Title: Myosin light chain 12A (MYL12A), Equus caballus

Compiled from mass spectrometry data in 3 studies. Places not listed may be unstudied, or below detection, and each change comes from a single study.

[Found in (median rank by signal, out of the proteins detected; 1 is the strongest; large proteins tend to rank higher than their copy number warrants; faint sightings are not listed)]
dental pulp: #490 of 880 (1 study)
synovial fluid: #430 of 670 (1 study)
left ventricle: #2900 of 4500 (1 study)